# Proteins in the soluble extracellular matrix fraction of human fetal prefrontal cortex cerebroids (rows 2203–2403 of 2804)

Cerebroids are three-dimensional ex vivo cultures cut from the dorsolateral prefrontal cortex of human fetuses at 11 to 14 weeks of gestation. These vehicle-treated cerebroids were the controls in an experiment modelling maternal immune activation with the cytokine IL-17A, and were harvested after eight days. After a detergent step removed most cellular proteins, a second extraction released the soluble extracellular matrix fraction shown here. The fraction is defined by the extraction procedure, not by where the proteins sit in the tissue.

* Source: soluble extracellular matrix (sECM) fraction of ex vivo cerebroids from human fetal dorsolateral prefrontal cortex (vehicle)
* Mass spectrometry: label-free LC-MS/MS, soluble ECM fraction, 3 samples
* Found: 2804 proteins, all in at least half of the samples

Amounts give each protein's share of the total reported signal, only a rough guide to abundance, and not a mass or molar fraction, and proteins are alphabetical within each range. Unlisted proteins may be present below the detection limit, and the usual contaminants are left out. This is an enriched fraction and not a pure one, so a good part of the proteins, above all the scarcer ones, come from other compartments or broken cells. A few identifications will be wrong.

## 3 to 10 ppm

| gene | annotated in |
| --- | --- |
| AAK1 | cell membrane and membrane |
| ABHD12 | endoplasmic reticulum |
| ACBD6 | cytoplasm and nucleus |
| ACOT9 | mitochondrion |
| ACTR10 | cytoplasm and cytoskeleton |
| ADISSP | secreted |
| AGL | cytoplasm |
| AGO3 | cytoplasm and p-body |
| AKAP8 | nucleus and nucleolus |
| AP3B1 | cytoplasmic vesicle and clathrin-coated vesicle membrane |
| AP3S1 | Golgi and cytoplasmic vesicle membrane |
| APP | cell membrane and membrane |
| ARHGAP23 |  |
| ARHGAP33 |  |
| ARHGAP5 | cytoplasm and cell membrane |
| ARID1A | nucleus |
| ARMC8 | nucleus and cytoplasm |
| ATCAY | cell projection and axon |
| ATL3 | endoplasmic reticulum |
| ATP6V1C1 | cytoplasmic vesicle and secretory vesicle |
| ATP6V1G2 |  |
| AZGP1 | secreted |
| B4DLN1 |  |
| BPNT1 |  |
| BRD3 | nucleus and chromosome |
| BRSK2 | cytoplasm and cytoskeleton |
| BTF3L4 |  |
| C2CD5 | cytoplasmic vesicle membrane and cytoplasm |
| CADM3 | cell membrane and cell junction |
| CALB2 | synapse and cell projection |
| CAMK1D | cytoplasm and nucleus |
| CAMK4 | cytoplasm and nucleus |
| CBL | cytoplasm and cell membrane |
| CDC16 | cytoplasm and cytoskeleton |
| CDH4 | cell membrane |
| CHP1 | nucleus and cytoplasm |
| CLCN5 | Golgi and endosome membrane |
| CNOT3 | cytoplasm and nucleus |
| CPEB4 | cytoplasm and cell projection |
| CPSF1 | nucleus and nucleoplasm |
| CROCC | cytoplasm and cytoskeleton |
| CSTF3 | nucleus |
| CTTNBP2 | cytoplasm and cell cortex |
| CUTA |  |
| CYFIP1 | cytoplasm and perinuclear region |
| DBT | mitochondrion |
| DCC | membrane |
| DCPS | cytoplasm and nucleus |
| DDT |  |
| DERL1 | endoplasmic reticulum |
| DHRS7 | endoplasmic reticulum |
| DIDO1 | cytoplasm and nucleus |
| DMAP1 | nucleus and cytoplasm |
| DNAJA4 | membrane |
| DPP3 |  |
| DPP6 | cell membrane |
| DRG1 | nucleus and cytoplasm |
| DUT | nucleus and mitochondrion |
| DYRK1A | nucleus |
| EBP | endoplasmic reticulum and nucleus |
| ECI1 | mitochondrion |
| EDC3 | cytoplasm and p-body |
| EGLN1 | cytoplasm and nucleus |
| EHMT1 | nucleus and chromosome |
| EIF2B4 |  |
| EIF5B |  |
| EML4 |  |
| EXOC6B |  |
| EXOSC10 | cytoplasm and nucleus |
| FAM50A | nucleus |
| FAU |  |
| FKBP8 | mitochondrion |
| FLNB | cytoplasm and cell cortex |
| GABRB3 |  |
| GALE |  |
| GGT7 | membrane |
| GIPC1 | cytoplasm and membrane |
| GMIP |  |
| GOLGA4 | cytoplasm and Golgi |
| GOSR2 |  |
| GPM6B |  |
| GRIA2 | cell membrane and postsynaptic cell membrane |
| GSDME | cell membrane and cytoplasm |
| GTF3C2 | nucleus |
| HAT1 | nucleus and mitochondrion |
| HBZ |  |
| HEATR1 | nucleus and nucleolus |
| HECA |  |
| HLA-A | cell membrane and endoplasmic reticulum |
| HM13 | endoplasmic reticulum and membrane |
| IDI1 | peroxisome |
| ILVBL | endoplasmic reticulum |
| ITGA2 | membrane |
| JAGN1 | endoplasmic reticulum |
| KIF5A | cytoplasm and perinuclear region |
| KIFAP3 |  |
| LAMTOR2 | late endosome membrane and lysosome |
| LGALS3 | cytoplasm and nucleus |
| LRBA | cell membrane and endoplasmic reticulum |
| LRRC20 |  |
| LTA4H | cytoplasm |
| LZTS1 | cytoplasm and cell membrane |
| MAGED4 |  |
| MAPK7 | cytoplasm and nucleus |
| MED1 | nucleus |
| MED11 | nucleus |
| MED22 | nucleus |
| MIA3 | endoplasmic reticulum |
| MICAL3 | cytoplasm and cell cortex |
| MLST8 |  |
| MPDU1 | membrane |
| MRPL19 | mitochondrion |
| MRPS35 | mitochondrion |
| MT-ND4 | mitochondrion |
| MTMR1 |  |
| MVK | cytoplasm and peroxisome |
| NAA10 | cytoplasm and nucleus |
| NANS |  |
| NCALD |  |
| NCBP1 | nucleus and cytoplasm |
| NDUFAF2 | mitochondrion |
| NELFE | nucleus and chromosome |
| NEO1 | cell membrane |
| NHLRC2 | cytoplasm and cytosol |
| NMT1 | cytoplasm and cytosol |
| NOL10 | nucleus and nucleolus |
| NOVA1 | nucleus |
| NRCAM | cell membrane and cell projection |
| NSUN2 | nucleus and nucleolus |
| NUCB2 |  |
| NUP188 | nucleus and nuclear pore complex |
| OTUD6B |  |
| PAIP1 | cytoplasm |
| PDCD5 |  |
| PHF6 |  |
| PIP4K2A | cell membrane and nucleus |
| PITPNC1 | cytoplasm |
| PKIA |  |
| PLAA | nucleus and cytoplasm |
| PLCB1 | nucleus and cytoplasm |
| POLR2A | nucleus and cytoplasm |
| POLR2B | nucleus |
| PPA2 | mitochondrion |
| PPM1G | cytoplasm and membrane |
| PPP1CA | cytoplasm and nucleus |
| PPP1CC |  |
| PRKCE | cytoplasm and cytoskeleton |
| PRPS2 |  |
| PSMB4 | cytoplasm and nucleus |
| PSMD5 |  |
| PTK2 |  |
| QRICH1 | nucleus and cytoplasm |
| RAB22A | endosome membrane and cell membrane |
| RAP1A | cell membrane and cytoplasm |
| RBBP7 | nucleus |
| RBM4B | nucleus and nucleolus |
| RDH14 |  |
| REEP5 | endoplasmic reticulum and sarcoplasmic reticulum membrane |
| RFC2 | nucleus |
| RFC4 | nucleus |
| RIDA | cytoplasm and nucleus |
| RSU1 |  |
| SAP130 |  |
| SEC24B | cytoplasmic vesicle and copii-coated vesicle membrane |
| SEPHS1 | cell membrane and nucleus |
| SHOC2 | cytoplasm and nucleus |
| SMC2 | nucleus and cytoplasm |
| SPIN1 | nucleus and nucleolus |
| SRGAP1 |  |
| SRPRB | endoplasmic reticulum |
| STAG2 | nucleus and chromosome |
| STRIP1 | cytoplasm |
| SV2A | presynapse and cytoplasmic vesicle |
| SYMPK | cytoplasm and cytoskeleton |
| TAF5 | nucleus |
| TBC1D15 | cytoplasm |
| TBC1D17 | cytoplasmic vesicle and autophagosome |
| TBC1D24 | cell membrane and cytoplasm |
| TBC1D9B | membrane |
| TBCC | cytoplasm |
| TCEA1 |  |
| TCF25 | nucleus and cytoplasm |
| TERF2 | nucleus and chromosome |
| TFRC | cell membrane and melanosome |
| TIA1 | nucleus and cytoplasm |
| TRIP12 | nucleus and nucleoplasm |
| TRRAP | nucleus |
| TTC1 |  |
| UCHL3 | cytoplasm |
| USP39 | nucleus |
| VKORC1L1 | endoplasmic reticulum |
| VPS16 | late endosome membrane and lysosome |
| VPS52 | Golgi and endosome membrane |
| WASH2P | early endosome membrane and recycling endosome membrane |
| WASHC4 |  |
| XPNPEP1 | cytoplasm and cytosol |
| XRN2 | nucleus and nucleolus |
| ZFP91 | nucleus |
| ZMIZ1 | nucleus and nucleoplasm |
| ZNF316 | nucleus |
| ZPR1 | nucleus and nucleolus |